Title: Chlamydomonas reinhardtii Sas10 C-terminal domain-containing protein (CHLRE_09g394399v5)

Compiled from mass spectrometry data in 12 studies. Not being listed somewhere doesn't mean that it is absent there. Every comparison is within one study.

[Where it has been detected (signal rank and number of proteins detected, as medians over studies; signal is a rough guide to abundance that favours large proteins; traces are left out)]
cultured cells | #1300 of 2800 (11 studies, middle half 1100 to 1600)

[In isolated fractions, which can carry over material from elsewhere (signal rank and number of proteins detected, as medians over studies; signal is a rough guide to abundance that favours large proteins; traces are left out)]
cultured cells, membranes | #310 of 1800 (1 study)

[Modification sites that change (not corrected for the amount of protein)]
S159 phosphorylation (CHLRE_09g394399v5): Chlamydomonas reinhardtii cells grown photoautotrophically in TP medium (strains CC-124, CC-125 and CC-4375 IFT46::YFP); high light for 24 h vs normal light: 1.8x lower (n=12)
S28 phosphorylation (CHLRE_09g394399v5): Chlamydomonas reinhardtii cells grown photoautotrophically in TP medium (strains CC-124, CC-125 and CC-4375 IFT46::YFP); high light for 24 h vs normal light: 3x lower (n=12)
S30 phosphorylation (CHLRE_09g394399v5): Chlamydomonas reinhardtii cells grown photoautotrophically in TP medium (strains CC-124, CC-125 and CC-4375 IFT46::YFP); high light for 24 h vs normal light: 5.1x lower (n=12)